pmc1 Calcium-transporting ATPase 2, Schizosaccharomyces pombe

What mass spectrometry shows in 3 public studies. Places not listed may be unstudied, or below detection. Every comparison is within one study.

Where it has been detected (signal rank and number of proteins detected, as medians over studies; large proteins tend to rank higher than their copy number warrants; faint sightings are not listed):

- cultured cells: rank 1400 of 3000 (2 studies, 1300 to 1400)

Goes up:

- thiamine (4 h, slp1 repression) vs 0 h, in fission yeast p41-nmt1:slp1 cells grown in EMM: 1.5x (n=4)
- thiamine (6 h, slp1 repression) vs 0 h, in fission yeast p41-nmt1:slp1 cells grown in EMM: 1.9x (n=4)
- phosphate-free medium for 4 h vs before starvation, in Schizosaccharomyces pombe whole-cell lysates: 1.6x
- phosphate-free medium for 8 h vs before starvation, in Schizosaccharomyces pombe whole-cell lysates: 2x
- phosphate-free medium for 12 h vs before starvation, in Schizosaccharomyces pombe whole-cell lysates: 2x
- phosphate-free medium for 24 h vs before starvation, in Schizosaccharomyces pombe whole-cell lysates: 1.8x